Vaccinia virus OPG150, Intermediate transcription factor 3 large subunit

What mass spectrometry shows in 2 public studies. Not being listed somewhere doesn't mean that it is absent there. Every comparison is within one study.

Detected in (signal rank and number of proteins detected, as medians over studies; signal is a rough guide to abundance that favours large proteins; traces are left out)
HFFF-TERT fibroblasts (Homo sapiens with Vaccinia virus) — rank 820 of 7200 (1 study)

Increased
vaccinia virus 4 h vs 18 h mock [human HFFF-TERT fibroblasts]: 5.1x (n=3)
vaccinia virus 6 h vs 18 h mock [human HFFF-TERT fibroblasts]: 10x (n=3)
vaccinia virus 8 h vs 18 h mock [human HFFF-TERT fibroblasts]: 13x (n=3)
vaccinia virus 12 h vs 18 h mock [human HFFF-TERT fibroblasts]: 13x (n=3); this study has 3 more such comparisons
vvDD-IL15 vaccinia virus infection vs mock [human PANC-1 pancreatic carcinoma cells]: 5.7x (n=4)
vvDD-IL2 vaccinia virus infection vs mock [human PANC-1 pancreatic carcinoma cells]: 4.3x (n=4)